## Early growth response protein 1 (Egr1) in Mus musculus

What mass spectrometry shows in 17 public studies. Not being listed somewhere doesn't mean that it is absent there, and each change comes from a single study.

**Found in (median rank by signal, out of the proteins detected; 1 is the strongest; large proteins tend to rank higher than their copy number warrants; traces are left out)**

- mast cells  no. 3800 of 6600 (1 study)
- Th2 cells  no. 4000 of 7100 (1 study)
- Th17 cells  no. 4100 of 6000 (1 study)
- embryonic fibroblasts  no. 5100 of 8000 (2 studies, 5000 to 5200)

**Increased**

- activated vs naive — primary B cells from mouse lymph nodes — quantified only in Activated control (n=3)
- anti-IgM + anti-CD40 + IL-4 (40 h) vs naive — B cells purified from lymph nodes of adult C57BL/6 mice — quantified only in IgM + CD40 + IL-4 (n=3)
- CD3/CD28 activation for 24 h vs non-stimulated, empty vector — primary CD4+ T cells from mice transduced with an empty vector — quantified only in Control 24 h (n=4)
- CD3/CD28 activation for 48 h vs non-stimulated, empty vector — primary CD4+ T cells from mice transduced with an empty vector — quantified only in Control 48 h (n=4)
- CD3/CD28 stimulation for 48 h vs not stimulated, Foxk1 knockout — CD8+ T cells from wild-type mice — 4.4× (n=4)
- 4.5 h anti-CD3 restimulation vs IL-2 only, wild type — in vitro activated cytotoxic T lymphocytes from mouse, maintained in IL-2 — 7.8× (n=4)
- anti-CD3 restimulation (4.5 h) vs IL-2 maintained unstimulated, both untreated — mouse cytotoxic T lymphocytes (CD8+ effector T cells) expanded in culture — 7.1× (n=4)
- Elp3 knockout vs control, both DMSO — mouse EPP2 pancreatic cancer cells with doxycycline-induced Cas9 — 2× (n=5)
- 50 nM rapamycin (40 h) vs DMSO in Elp3 knockout cells — mouse EPP2 pancreatic cancer cells with doxycycline-induced Cas9 — 1.6× (n=5)
- 6-AN/Cys@ZIF-8 (24 h) vs untreated — mouse Hepa1-6 hepatoma cells — 6× (n=4)
- IL-4 vs untreated — cultured primary mouse mast cells — 2.4× (n=4)
- bafilomycin A1 vs mock — MutuDC dendritic cell line from mouse — quantified only in BafA1 (n=3)
- zygotene vs leptotene spermatocytes — sorted male germ cells from mouse testis — quantified only in Zygotene (n=3)

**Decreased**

- cycloheximide vs none, during 4.5 h anti-CD3 restimulation, Usp30 knockout — in vitro activated cytotoxic T lymphocytes from mouse, maintained in IL-2 — quantified only in KO TCR 4.5 h (n=4)
- actinomycin D vs DMSO in anti-CD3-stimulated cells (4 h) — in vitro-differentiated OT-I effector cytotoxic T lymphocytes from mouse splenocytes — quantified only in anti-CD3 DMSO (n=4)
- tirapazamine-resistant subline (kept in 5 µM tirapazamine) vs parental line — mouse MH22a hepatoma cells — 1.9× (n=3)

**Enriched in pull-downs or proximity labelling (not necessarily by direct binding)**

- EdU pulse-chase (2 h) vs DMSO control with 2 h chase — streptavidin pull-downs of EdU-labelled DNA-bound proteins from murine polyomavirus-infected C57 mouse embryonic fibroblasts — quantified only in Chase EdU (n=5)

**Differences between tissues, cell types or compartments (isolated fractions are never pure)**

- cerebellum vs frontal cortex — Mus musculus — quantified only in Frontal cortex (n=8)